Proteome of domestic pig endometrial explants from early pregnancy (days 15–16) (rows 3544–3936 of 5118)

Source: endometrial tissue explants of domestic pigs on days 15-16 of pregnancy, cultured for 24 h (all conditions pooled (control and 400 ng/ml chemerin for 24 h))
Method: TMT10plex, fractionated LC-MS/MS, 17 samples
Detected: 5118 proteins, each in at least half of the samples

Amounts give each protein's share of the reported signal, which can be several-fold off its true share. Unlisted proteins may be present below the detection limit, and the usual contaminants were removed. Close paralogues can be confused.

gene_name	accession	name	abundance (ppm)	found_in
DNAH5	A0A286ZQY1	Uncharacterized protein	25	17/17
COLEC12	K9J4M9	Collectin-12	25	17/17
ARHGAP27	F1RR27	Uncharacterized protein	25	17/17
ARID1B	A0A287BA62	ARID domain-containing protein	25	17/17
ABCB7	A0A5G2QZY2	Uncharacterized protein	25	17/17
BORCS5	A0A287A4F7	BLOC-1-related complex subunit 5	25	17/17
METTL14	F1S154	Uncharacterized protein	25	17/17
CC2D1A	F1SD63	Uncharacterized protein	25	17/17
ALG1	A0A5G2R104	Uncharacterized protein	25	17/17
RBFOX2	A0A286ZL66	RRM domain-containing protein	25	17/17
RING1	A5D9P0	E3 ubiquitin-protein ligase RING1	25	17/17
HDDC2	F1S2V3	5-deoxynucleotidase HDDC2	25	17/17
LIMD1	A0A5G2Q9T6	LIM domain-containing protein 1	25	17/17
WASL	A0A287ATX4	Neural Wiskott-Aldrich syndrome protein	25	17/17
TAPBPL	A0A287AIR6	Uncharacterized protein	25	17/17
MAFK	F1RIV2	BZIP domain-containing protein	25	17/17
PDPK1	A0A5G2QWA6	3-phosphoinositide-dependent protein kinase 1	25	9/17
DMTN	A0A287BKW3	HP domain-containing protein	25	17/17
CGREF1	F1SEC5	Uncharacterized protein	25	17/17
PAIP1	A0A287AHU1	MIF4G domain-containing protein	25	17/17
POLR2I	P60899	DNA-directed RNA polymerase II subunit RPB9	25	17/17
NELFA	A0A5G2REL7	HDAg domain-containing protein	25	17/17
ABHD10	A0A287ABD1	Uncharacterized protein	25	17/17
ENPP6	Q58D68	Glycerophosphocholine cholinephosphodiesterase ENPP6	25	17/17
ASCC3	F1RYR4	Activating signal cointegrator 1 complex subunit 3	25	17/17
CD163	Q2VL90	Scavenger receptor cysteine-rich type 1 protein M130	25	17/17
DCAF7	A0A287BIR3	WD_REPEATS_REGION domain-containing protein	25	17/17
RBM27	F1RM12	RNA-binding protein 27 isoform X7	25	17/17
TRMT5	I3L8T3	tRNA (guanine(37)-N1)-methyltransferase	25	17/17
ELOA	A0A5G2REP0	Elongin-A	25	17/17
DCTN4	I3LJS5	Uncharacterized protein	25	17/17
NSDHL	F1S2D0	Sterol-4-alpha-carboxylate 3-dehydrogenase, decarboxylating isoform X1	25	17/17
SPATS2	A0A5G2R8I7	Uncharacterized protein	25	17/17
AMBP	P04366	Protein AMBP	25	17/17
RBCK1	A0A287BGD0	RanBP-type and C3HC4-type zinc finger-containing protein 1	25	17/17
ZBTB8OS	I3L7E1	Protein archease	25	17/17
HRAS	A0A5G2QLX0	Uncharacterized protein	25	17/17
BAG2	A0A287AV76	BAG domain-containing protein	25	17/17
EXOC6B	I3LRV0	Exocyst complex component	25	17/17
WDR43	I3LH57	WD repeat-containing protein 43	25	17/17
PPP2R1B	P54613	Serine/threonine-protein phosphatase 2A 65 kDa regulatory subunit A beta isoform	25	17/17
ATP8A1	A0A286ZNQ6	Phospholipid-transporting ATPase	24	17/17
DAPK3	A0A5G2RIF1	Protein kinase domain-containing protein	24	17/17
MIER1	A0A286ZLT1	Mesoderm induction early response protein 1	24	17/17
IVNS1ABP	A0A287AN66	BTB domain-containing protein	24	17/17
MOB2	A0A287AS37	MOB kinase activator 2 isoform 2	24	17/17
PDE5A	A0A286ZX07	Phosphodiesterase	24	17/17
RHAG	F1RPZ7	Ammonium_transp domain-containing protein	24	17/17
COX7C	Q1W0Y2	Cytochrome c oxidase subunit 7C, mitochondrial	24	17/17
C8A	F1S788	MACPF domain-containing protein	24	17/17
DERL2	A0A286ZJW9	Derlin	24	17/17
BRD8	A0A287BBE7	Bromo domain-containing protein	24	17/17
ABCB6	F1SR85	Uncharacterized protein	24	17/17
UBXN6	A0A287AXN7	UBX domain-containing protein	24	17/17
MAX	A0A287BCD4	Myc-associated factor X	24	17/17
TEKT3	F1SDE8	Tektin	24	17/17
POLR2G	A0A5G2QQ15	DNA-directed RNA polymerase II subunit RPB7	24	17/17
MED1	F1RWL2	Mediator of RNA polymerase II transcription subunit 1	24	17/17
TAX1BP1	A0A287AU60	Uncharacterized protein	24	17/17
UBE2Z	I3LSU8	Ubiquitin-conjugating enzyme E2 Z	24	17/17
ARSB	A0A286ZRI8	Sulfatase domain-containing protein	24	17/17
PRRC1	A0A5G2QQN8	NTPase_I-T domain-containing protein	24	17/17
CLDN4	C3VML0	Claudin	24	17/17
RPS25	F2Z5G8	40S ribosomal protein S25	24	17/17
PDCL3	A0A287AK42	Phosducin domain-containing protein	24	17/17
CYTH2	A0A5G2RGC1	Uncharacterized protein	24	17/17
KLHDC4	A0A5G2R6W0	Kelch domain-containing protein 4 isoform X2	24	17/17
PGM2L1	F1SUR3	Uncharacterized protein	24	17/17
TMEM192	A0A5G2QAF7	Transmembrane protein 192	24	17/17
AKAP13	F1SCI4	Uncharacterized protein	24	17/17
C7	Q9TUQ3	Complement component C7	24	17/17
TRMT1	F1SD98	tRNA (guanine(26)-N(2))-dimethyltransferase	24	17/17
POLR1C	A0A286ZY98	DNA-directed RNA polymerases I and III subunit RPAC1	24	17/17
ACOT8	I3LA89	Acyl-coenzyme A thioesterase 8	24	17/17
EEFSEC	A0A287ACC5	Tr-type G domain-containing protein	24	17/17
ARHGAP5	I3LD06	Uncharacterized protein	24	17/17
ATF1	F1SHC5	Uncharacterized protein	24	17/17
MBL1	Q5U9S1	Mannose-binding protein A	24	17/17
CDCP1	F1SRC9	Uncharacterized protein	24	17/17
NFATC4	F1SGQ7	Nuclear factor of activated T-cells, cytoplasmic 4 isoform 7	24	17/17
YY1	K9IVK7	YY1 transcription factor	24	17/17
CD46	O02839	Membrane cofactor protein	24	17/17
BSPRY	I3LPW1	B box and SPRY domain-containing protein isoform 2	24	17/17
MYCBP2	A0A287AAA1	RCR-type E3 ubiquitin transferase	24	17/17
WDR35	A0A287A2F8	WD_REPEATS_REGION domain-containing protein	24	17/17
TATDN1	A0A287A0F5	Uncharacterized protein	24	17/17
ALOX15	P16469	Polyunsaturated fatty acid lipoxygenase ALOX15	24	17/17
RBM15	A0A287BND7	Putative RNA-binding protein 15 isoform 2	23	17/17
PRPS1	A0A5G2QV35	Pribosyltran_N domain-containing protein	23	17/17
FOLR3	A0A287BJS7	Folate_rec domain-containing protein	23	17/17
COL16A1	A0A286ZHY0	LAM_G_DOMAIN domain-containing protein	23	17/17
SNRPD1	F2Z5G9	Small nuclear ribonucleoprotein Sm D1	23	17/17
SCO1	F1SS60	Uncharacterized protein	23	17/17
BIN3	A0A5G2QLK4	BAR domain-containing protein	23	17/17
NDUFAF1	A0A480JPW2	Complex I intermediate-associated protein 30, mitochondrial	23	17/17
RPL24	A0A5G2QUI7	TRASH domain-containing protein	23	17/17
DNAJC2	F1SB54	DnaJ homolog subfamily C member 2	23	17/17
MACROD1	A0A480XNH5	O-acetyl-ADP-ribose deacetylase MACROD1 isoform X1	23	17/17
SGSM3	F1SRA4	RUN and TBC1 domain-containing protein 3	23	17/17
MTA1	A0A5G2QVV5	Uncharacterized protein	23	17/17
SHC1	A0A5K1V5Y3	SHC-transforming protein 1	23	17/17
PPP6R2	A0A287A9H2	Uncharacterized protein	23	17/17
CDK9	A0A5K1VI64	Protein kinase domain-containing protein	23	17/17
VPS41	A0A5G2R3J3	Vacuolar protein sorting-associated protein 41 homolog	23	17/17
ATPAF2	I3LAB4	Uncharacterized protein	23	17/17
FXYD5	I3L9K1	FXYD domain-containing ion transport regulator	23	17/17
SMPD4	A0A287BNJ0	Sphingomyelin phosphodiesterase 4 isoform 2	23	17/17
CDC34	A0A287BPQ6	UBC core domain-containing protein	23	17/17
BAZ1B	I3LCE6	Tyrosine-protein kinase BAZ1B isoform X1	23	17/17
CYBC1	A0A5G2R9P2	Essential for reactive oxygen species protein	23	17/17
NAA30	A0A287AHF2	N-acetyltransferase domain-containing protein	23	17/17
GPA33	A0A5G2R872	Uncharacterized protein	23	17/17
DNAJC19	A0A5G2QHE0	J domain-containing protein	23	17/17
PPHLN1	F1SH04	Uncharacterized protein	23	17/17
PPP2R5A	F1S2V7	Serine/threonine-protein phosphatase 2A 56 kDa regulatory subunit	23	17/17
PLXNB1	F1SLI0	Sema domain-containing protein	23	17/17
TUFT1	O97557	Tuftelin	23	17/17
PIEZO1	A0A287B818	Piezo-type mechanosensitive ion channel component	23	17/17
SLC12A4	A0A480X2M3	Uncharacterized protein	23	17/17
EIF1AD	F1RU32	Eukaryotic translation initiation factor 1A domain-containing protein	23	17/17
CHMP2B	A0A287A1F6	Uncharacterized protein	23	17/17
STRA6	A0A5G2QAE9	Receptor for retinol uptake STRA6	23	17/17
DHRS1	F1SGQ0	Dehydrogenase/reductase SDR family member 1	23	17/17
LTF	P14632	Lactotransferrin	23	17/17
NFIA	A0A5G2R292	Nuclear factor 1	23	17/17
COG6	A0A286ZN26	Conserved oligomeric Golgi complex subunit 6	23	17/17
ASAP2	A0A287B4V4	Arf-GAP with SH3 domain, ANK repeat and PH domain-containing protein 2 isoform a	23	17/17
IGF2BP2	A0A5G2QFY2	RRM domain-containing protein	23	17/17
ITGB5	A0A287BHP4	Integrin beta	23	17/17
ATP9A	A0A5G2QU09	Phospholipid-transporting ATPase	23	17/17
DTX3L	I3LRN0	RING-type E3 ubiquitin transferase	23	17/17
LYVE1	I3LTD0	Lymphatic vessel endothelial hyaluronic acid receptor 1 isoform X2	23	17/17
DCAKD	A0A287AUK1	Uncharacterized protein	23	17/17
FUT8	P79282	Alpha-(1,6)-fucosyltransferase	23	17/17
HECTD4	I3LKD5	HECT domain-containing protein	23	17/17
EIF2B1	A0A286ZJA8	Translation initiation factor eIF-2B subunit alpha	23	17/17
GIMAP1	A0A287BFB6	AIG1-type G domain-containing protein	23	17/17
PPP2R5E	I3LGC0	Serine/threonine-protein phosphatase 2A 56 kDa regulatory subunit	23	17/17
RIOK3	A0A287B383	Serine/threonine-protein kinase RIO3	23	17/17
DCAF11	A0A5G2RH85	DDB1- and CUL4-associated factor 11	23	17/17
INHCA	Q29545	Inhibitor of carbonic anhydrase	23	17/17
ZC3HAV1	A0A286ZZJ3	Zinc finger CCCH-type antiviral protein 1 isoform 1	23	17/17
MOXD1	F1S3P7	DOMON domain-containing protein	23	17/17
DDX18	I3L7B7	RNA helicase	23	9/17
NRP1	F1RVE6	Neuropilin	22	17/17
HDHD2	F1RZX9	Uncharacterized protein	22	17/17
MPP7	A0A286ZM89	Uncharacterized protein	22	17/17
A0A287ACP6	A0A287ACP6	Gamma-interferon-inducible protein 16	22	17/17
NT5DC1	F1RZK5	Uncharacterized protein	22	17/17
TAF4	I3LSM9	TAFH domain-containing protein	22	17/17
RUSF1	A0A5G2QQY6	Uncharacterized protein	22	17/17
SIL1	A0A5K1UHS3	Nucleotide exchange factor SIL1	22	17/17
MBD3	A0A5G2QKS4	Uncharacterized protein	22	17/17
LOC110258087	I3LIM8	alpha-1,2-Mannosidase	22	17/17
PICK1	A0A287BN63	PRKCA-binding protein	22	17/17
STRN4	F1RM09	WD_REPEATS_REGION domain-containing protein	22	17/17
UBE2V1	A0A5G2QFJ7	UBC core domain-containing protein	22	17/17
AGPAT5	A0A5G2RAZ5	PlsC domain-containing protein	22	17/17
QPCTL	A0A287BND6	Glutaminyl-peptide cyclotransferase	22	17/17
INTS9	A0A5G2QW40	Integrator complex subunit 9	22	17/17
PECR	I3L8Q5	Uncharacterized protein	22	9/17
XRCC1	F1RMW4	Uncharacterized protein	22	17/17
GEMIN2	A0A5G2QXS7	Gem-associated protein 2	22	17/17
ACAD10	A0A287AET3	Uncharacterized protein	22	17/17
SPTLC2	F1SE08	Uncharacterized protein	22	17/17
MAP2K4	A0A287B4Y9	Protein kinase domain-containing protein	22	17/17
IFIH1	A0A286ZT21	RNA helicase	22	17/17
GABARAPL2	A0A5G2QF23	Uncharacterized protein	22	17/17
LRSAM1	F1RS16	Uncharacterized protein	22	17/17
WDR81	A0A480NWK9	WD repeat-containing protein 81 isoform 1	22	17/17
SLC37A4	A0A287BS88	MFS domain-containing protein	22	17/17
VIPAS39	A0A287AY91	Spermatogenesis-defective protein 39 homolog	22	17/17
MPC2	F1RPU8	Mitochondrial pyruvate carrier	22	17/17
KIF2A	A0A287ADF2	Kinesin-like protein	22	17/17
GORAB	F1RSD3	N-terminal kinase-like-binding protein 1	22	17/17
TSGA10	A0A287AL83	Uncharacterized protein	22	17/17
HERC4	A0A287AP80	HECT domain-containing protein	22	17/17
ABCF2	F1SSL4	ATP-binding cassette, sub-family F (GCN20), member 2	22	17/17
YAP1	A0A286ZNK4	Uncharacterized protein	22	17/17
DTYMK	A0A286ZYH6	dTMP kinase	22	17/17
SAP30BP	A0A481C7C1	Uncharacterized protein	22	17/17
TBC1D24	I3LS19	TBC1 domain family member 24	22	17/17
SIRT5	A0A287AF07	NAD-dependent protein deacylase sirtuin-5, mitochondrial	22	17/17
UAP1L1	A0A287AAG0	UDP-N-acetylhexosamine pyrophosphorylase-like protein 1	22	17/17
CLIC5	A0A5G2R0F7	Chloride intracellular channel protein	22	17/17
ANKRD13A	A0A5G2RI29	ANK_REP_REGION domain-containing protein	22	17/17
CCPG1	A0A287ABM8	Uncharacterized protein	22	17/17
IFI44	F1S9T2	G domain-containing protein	22	17/17
ZDHHC20	I3LAG4	Palmitoyltransferase	22	17/17
SCAMP4	A0A5G2RAH0	Secretory carrier-associated membrane protein	22	17/17
MGMT	F1SDK3	6-O-methylguanine-DNA methyltransferase	22	17/17
INTS4	F1STY6	Uncharacterized protein	22	17/17
BRD2	A5D9K6	Uncharacterized protein	22	17/17
NELFE	A0A5G2QQJ2	Negative elongation factor E	22	17/17
AMDHD2	A0A286ZZ76	N-acetylglucosamine-6-phosphate deacetylase	22	17/17
CHRDL1	K7GRE3	Uncharacterized protein	22	17/17
ELP1	F1SP27	Elongator complex protein 1	22	17/17
LAGE3	A0A287A7E4	Uncharacterized protein	22	17/17
ITGA7	A0A5G2QFV1	Integrin_alpha2 domain-containing protein	22	17/17
TRAPPC4	A0A5G2QR30	Trafficking protein particle complex subunit	22	17/17
TRMT6	F1SBM2	tRNA (adenine(58)-N(1))-methyltransferase non-catalytic subunit TRM6	22	17/17
SPART	I3LMW6	MIT domain-containing protein	22	17/17
CREBBP	A0A287AQQ6	Histone acetyltransferase	22	17/17
SPAG1	F1S0Q3	Sperm-associated antigen 1	21	17/17
RAB4B	A0A5G2QAU2	Uncharacterized protein	21	17/17
COG7	F1SAB2	Component of oligomeric Golgi complex 7	21	17/17
ATG9A	A0A480SYV2	Autophagy-related protein 9	21	17/17
RNF126	A0A287B425	RING-type E3 ubiquitin transferase	21	17/17
LPGAT1	F1S2U6	Acyl-CoA:lysophosphatidylglycerol acyltransferase 1	21	17/17
F1S004	F1S004	Lipocln_cytosolic_FA-bd_dom domain-containing protein	21	17/17
IMPDH1	A0A5G2QZ62	Inosine-5-monophosphate dehydrogenase	21	17/17
RETSAT	F1SVB2	All-trans-retinol 13,14-reductase	21	17/17
FRYL	A0A286ZP30	Uncharacterized protein	21	17/17
CXCL8	P26894	Interleukin-8	21	17/17
HECTD3	A0A287AGL7	Uncharacterized protein	21	17/17
SCRN3	A0A287BRS1	Uncharacterized protein	21	17/17
MCRIP1	A0A287AWN1	Uncharacterized protein	21	9/17
HPF1	A0A287BBV0	Uncharacterized protein	21	17/17
SNPH	A0A287AQ59	Uncharacterized protein	21	17/17
RPAP3	A0A287B0E7	TPR_REGION domain-containing protein	21	17/17
NRP2	A0A287B2K4	Neuropilin	21	17/17
MSI2	A0A287ATA8	Uncharacterized protein	21	17/17
MRPL48	A0A5G2QN84	Uncharacterized protein	21	17/17
MIPEP	A0A287BNR4	Mitochondrial intermediate peptidase	21	17/17
NRBP2	A0A287B0S4	Protein kinase domain-containing protein	21	17/17
CGGBP1	A0A287ARL7	CGG triplet repeat-binding protein 1	21	9/17
MPP5	F1SA41	MAGUK p55 subfamily member 5	21	17/17
MGST1	P79382	Microsomal glutathione S-transferase 1	21	17/17
ZC3H14	A0A287B8R9	Zinc finger CCCH domain-containing protein 14	21	17/17
HSD17B8	Q9XT00	(3R)-3-hydroxyacyl-CoA dehydrogenase	21	17/17
RAP1GAP	A0A287ACK7	Rap-GAP domain-containing protein	21	17/17
MRTO4	A0A287A384	Ribosome assembly factor mrt4	21	17/17
NHP2	A0A287BMH8	Ribonucloprotein	21	17/17
SMPD2	F1RSY4	Sphingomyelin phosphodiesterase 2	21	17/17
CDIPT	D0G6R6	Uncharacterized protein	21	17/17
PARD3	A0A5G2R7R4	Uncharacterized protein	21	17/17
TAOK3	F1RKG9	Uncharacterized protein	21	17/17
PPIH	A0A5K1VU77	Peptidyl-prolyl cis-trans isomerase	21	17/17
WDR12	F1SHE8	Ribosome biogenesis protein WDR12	21	17/17
TSPAN1	F1S3V5	Tetraspanin	21	17/17
AIMP2	F1RFM7	Aminoacyl tRNA synthase complex-interacting multifunctional protein 2	21	17/17
CXHXorf38	K7GQ32	Chromosome X CXorf38 homolog	20	17/17
IL33	K7GRC7	Interleukin-33	20	17/17
MACROH2A2	A0A287AKA3	Core histone macro-H2A	20	17/17
HEBP2	F1S6A9	Uncharacterized protein	20	17/17
VWA5A	F1S8Z3	Uncharacterized protein	20	17/17
COMMD5	A0A287A8L0	COMM domain-containing protein 5	20	17/17
TRIM3	A0A5G2QJ85	AH domain-containing protein	20	17/17
ELMO3	A0A5G2QVJ7	ELMO domain-containing protein	20	17/17
GTPBP4	A0A5G2QEX2	Nucleolar GTP-binding protein 1	20	9/17
LONP2	I3LRA1	Lon protease homolog 2, peroxisomal	20	17/17
PLEKHG1	A0A287AGS3	Uncharacterized protein	20	17/17
RSPH9	F1RRH7	Radial spoke head protein 9 homolog isoform 1	20	17/17
PPP3CB	A0A5G2R8A6	Serine/threonine-protein phosphatase	20	17/17
GNE	A0A286ZSG0	Uncharacterized protein	20	17/17
RBM19	F1RKD1	Uncharacterized protein	20	17/17
NDUFB6	F6Q0K3	Complex I-B17	20	17/17
ESF1	F1SBJ2	NUC153 domain-containing protein	20	17/17
GPATCH8	A0A287AKX2	Uncharacterized protein	20	17/17
COQ3	I3LD55	Ubiquinone biosynthesis O-methyltransferase, mitochondrial	20	17/17
CAMSAP1	F1S018	CKK domain-containing protein	20	9/17
SNAPIN	A0A286ZUD5	SNARE-associated protein Snapin	20	17/17
SLC10A3	A0A5G2QHX3	Ubiquitin-like domain-containing protein	20	17/17
PPM1L	I3LTE2	PPM-type phosphatase domain-containing protein	20	17/17
CTPS2	F1SQS3	CTP synthase	20	17/17
EVI5L	I3L7Q5	Rab-GAP TBC domain-containing protein	20	17/17
TRIM4	A0A287B2E1	Uncharacterized protein	20	17/17
AHCYL2	F1SMQ4	AdoHcyase_NAD domain-containing protein	20	17/17
PRKACB	P05383	cAMP-dependent protein kinase catalytic subunit beta	20	17/17
TMED3	F1RKR4	GOLD domain-containing protein	20	17/17
PCM1	A0A287BAK6	PCM1_C domain-containing protein	20	17/17
UHRF1BP1L	I3LN07	Bridge-like lipid transfer protein family member 3B	20	17/17
DHX58	F1S0P6	RNA helicase	20	17/17
MRPL41	A0A287AWS0	Uncharacterized protein	20	17/17
INTS13	A0A287AF77	Integrator complex subunit 13 isoform X8	20	17/17
IKBKB	A5A757	I-kappa-B kinase	20	17/17
LSAMP	A0A5G2R9N8	Limbic system-associated membrane protein isoform 1 preproprotein	20	17/17
PDE12	F1SGK9	2,5-phosphodiesterase 12 isoform 1	20	17/17
ANKIB1	F1SFC9	RBR-type E3 ubiquitin transferase	20	17/17
FIP1L1	A0A287A5D1	FIP1-like 1 protein	20	17/17
NEBL	A0A286ZNE6	SH3 domain-containing protein	20	17/17
RASAL2	A0A5G2QLQ6	Uncharacterized protein	20	17/17
BLOC1S4	I3LDD9	Biogenesis of lysosomal organelles complex 1 subunit 4	20	17/17
MRPS25	A0A287A5Z7	L51_S25_CI-B8 domain-containing protein	20	17/17
SLC39A14	A0A5G2QII9	Uncharacterized protein	20	17/17
KIAA1191	F1S387	Putative monooxygenase p33MONOX	20	17/17
BTD	F1RS82	Uncharacterized protein	20	17/17
CLDN5	C3VML1	Claudin	20	17/17
CHD1	I3LIS2	DNA helicase	20	17/17
C5H12orf4	F1SKZ3	Protein C12orf4 homolog isoform X2	20	17/17
STX6	A0A287ABI8	Uncharacterized protein	20	17/17
TIMM8A	F1S1L1	Mitochondrial import inner membrane translocase subunit	20	17/17
PRODH	M3V806	Proline dehydrogenase	20	17/17
ZZEF1	A0A287B0L4	Uncharacterized protein	20	17/17
GAS7	F1SS71	Uncharacterized protein	20	17/17
C2CD5	A0A287A4Y9	Uncharacterized protein	20	17/17
TSPAN14	F1SEQ6	Tetraspanin	20	17/17
TANGO2	A0A5G2QMW4	Uncharacterized protein	20	9/17
HIKESHI	I3LNC7	Protein Hikeshi	20	17/17
CRYZL1	I3LQA0	PKS_ER domain-containing protein	20	17/17
TERF2IP	F1S459	Repressor/activator protein 1 homolog	20	17/17
MCAT	A0A286ZXK8	[Acyl-carrier-protein] S-malonyltransferase	20	17/17
SNRNP27	I3LA25	U4/U6.U5 small nuclear ribonucleoprotein 27 kDa protein	19	17/17
OXR1	F1S1E9	LysM domain-containing protein	19	17/17
TMEM63A	A0A286ZLG0	Uncharacterized protein	19	9/17
URI1	A0A5G2R304	Uncharacterized protein	19	9/17
SESTD1	A0A5G2QLN2	CRAL-TRIO domain-containing protein	19	17/17
CUL9	I3LD80	Uncharacterized protein	19	17/17
CGAS	I3LM39	Cyclic GMP-AMP synthase	19	17/17
OSBPL5	A0A5G2QML4	Oxysterol-binding protein	19	17/17
AMDHD1	A0A5G2R936	Imidazolonepropionase	19	17/17
CCDC51	F1SKM5	Coiled-coil domain-containing protein 51 isoform 1	19	17/17
SLC27A6	F1RKK0	Uncharacterized protein	19	17/17
EML3	A0A286ZYB1	WD_REPEATS_REGION domain-containing protein	19	17/17
MAP7D1	A0A5G2R5C6	Uncharacterized protein	19	17/17
SEC24B	A0A287B3X9	Protein transport protein Sec24B isoform b	19	17/17
FRG1	F1SES4	Uncharacterized protein	19	17/17
TTC21B	F1RPM8	Uncharacterized protein	19	17/17
LAMTOR1	F2Z5W6	Late endosomal/lysosomal adaptor and MAPK and MTOR activator 1	19	17/17
STK39	I3LIX4	Non-specific serine/threonine protein kinase	19	17/17
NDUFA4	I3LJI1	Cytochrome c oxidase subunit NDUFA4	19	17/17
SETDB1	A0A287BEQ3	Uncharacterized protein	19	17/17
DNAJB2	A0A286ZVQ8	J domain-containing protein	19	17/17
NUFIP2	A0A287BDA1	Uncharacterized protein	19	17/17
TYW5	F1SI72	tRNA wybutosine-synthesizing protein 5	19	17/17
ATP6AP2	A0A5G2QBG2	ATPase H(+)-transporting lysosomal accessory protein 2	19	17/17
DDA1	A0A5G2QT12	DET1- and DDB1-associated protein 1	19	17/17
CACTIN	A0A287BJU2	Cactin	19	17/17
TNFAIP3	F1S6A4	Ubiquitinyl hydrolase 1	19	17/17
POFUT1	Q00P49	GDP-fucose protein O-fucosyltransferase 1	19	17/17
EGLN1	F1RGT2	Uncharacterized protein	19	17/17
ARHGAP45	A0A287BH96	Minor histocompatibility protein HA-1 isoform X3	19	17/17
ADNP	A5GHK7	Activity-dependent neuroprotector	19	17/17
CNTROB	F1ST09	Uncharacterized protein	19	17/17
KIF13A	A0A287AWF7	Kinesin motor domain-containing protein	19	17/17
CEP170B	A0A5G2RBD0	FHA domain-containing protein	19	17/17
ROPN1L	I3LDE6	Uncharacterized protein	19	17/17
ERN1	A0A5G2Q8N4	Endoribonuclease	19	17/17
ELMO2	A0A286ZKS3	ELMO domain-containing protein	19	17/17
ARL6IP1	A0A5G2QX10	Uncharacterized protein	19	17/17
PRCP	A0A287AQY0	Uncharacterized protein	19	17/17
TXNRD2	F1RHN4	Uncharacterized protein	19	17/17
POU2F1	Q29076	POU domain, class 2, transcription factor 1	19	17/17
DCAF8	A0A287B7F9	WD_REPEATS_REGION domain-containing protein	19	17/17
GPX8	F1SLM7	Glutathione peroxidase	19	17/17
SEMA7A	A0A5G2QN51	Uncharacterized protein	19	17/17
VPS52	A0A287BQH1	Vacuolar protein sorting-associated protein 52 homolog	19	17/17
ATF7	F1SFP0	Cyclic AMP-dependent transcription factor ATF-7	19	17/17
ALS2	A0A286ZI16	Uncharacterized protein	19	17/17
KIF1C	F1RFY6	Kinesin motor domain-containing protein	19	17/17
SPG7	A0A5G2QWD4	AAA domain-containing protein	19	17/17
ADCY6	A0A5G2Q9R4	Adenylate cyclase type 6	19	17/17
JMJD6	A0A5G2QTM7	JmjC domain-containing protein	19	17/17
REPS1	A0A5G2QRG8	Uncharacterized protein	19	17/17
GRN	A0A5G2QTJ6	Uncharacterized protein	19	17/17
DHX38	F1S3A8	RNA helicase	19	17/17
PNPLA6	A0A286ZW95	Uncharacterized protein	19	17/17
PEX3	A0A287B8M9	Peroxisomal assembly protein PEX3	19	17/17
HSPB11	I3LB08	Intraflagellar transport protein 25 homolog	19	17/17
NOSTRIN	F1S1W6	Uncharacterized protein	19	17/17
FTSJ3	F1RSJ8	pre-rRNA processing protein FTSJ3	19	17/17
HDHD3	A0A287A5Y1	Haloacid dehalogenase-like hydrolase domain-containing protein 3	19	17/17
USP19	A0A287A892	Uncharacterized protein	19	17/17
TGFB1	P07200	Transforming growth factor beta-1 proprotein	18	17/17
A0A5G2RIM4	A0A5G2RIM4	Tubulin beta chain	18	17/17
SLC20A2	A0A5G2QGN4	Phosphate transporter	18	17/17
C2CD2	A0A5G2R6Y1	C2 domain-containing protein	18	17/17
SCFD2	A0A5G2Q8C9	Uncharacterized protein	18	17/17
RHOT2	Q864R5	Mitochondrial Rho GTPase 2	18	17/17
PGAP1	A0A5G2QV34	GPI inositol-deacylase	18	17/17
UBAC2	F1RP28	UBA domain-containing protein	18	17/17
SMAD4	Q9GKQ9	Mothers against decapentaplegic homolog 4	18	17/17
ATP8B1	A0A5G2RHE8	Phospholipid-transporting ATPase	18	17/17
YDJC	A0A5G2QF25	Carbohydrate deacetylase	18	17/17
ARHGEF16	I3LKZ2	Rho guanine nucleotide exchange factor 16 isoform X2	18	17/17
SIPA1	A0A5G2QFE7	Uncharacterized protein	18	17/17
HIF1AN	A0A287B4M9	Uncharacterized protein	18	17/17
C1QTNF3	B9UJD6	C1q domain-containing protein	18	17/17
PSTPIP1	F1SJ92	Uncharacterized protein	18	17/17
FAM114A2	A0A5G2R5G9	Uncharacterized protein	18	17/17
SYTL1	A0A287AW76	Uncharacterized protein	18	17/17
CNOT3	A0A5G2R8H4	Not3 domain-containing protein	18	17/17
LIG1	A0A5G2QEE4	DNA ligase	18	9/17
GIT2	F1RIT6	Uncharacterized protein	18	17/17
SLC7A6OS	A0A287A792	Probable RNA polymerase II nuclear localization protein SLC7A6OS	18	17/17
C12H17orf49	A0A480SZL1	Chromatin complexes subunit BAP18 isoform 1	18	17/17
CHGB	Q9GLG4	Secretogranin-1	18	17/17
QTRT1	F1S586	Queuine tRNA-ribosyltransferase catalytic subunit 1	18	17/17
MNAT1	A0A5G2QRC7	CDK-activating kinase assembly factor MAT1	18	17/17
FBXO44	F1RF93	Uncharacterized protein	18	17/17
LLGL1	A0A287A6Z8	LLGL domain-containing protein	18	17/17
VSIG1	A0A286ZVQ3	NACHT domain-containing protein	18	17/17
DNAH1	I3LNF2	Uncharacterized protein	18	17/17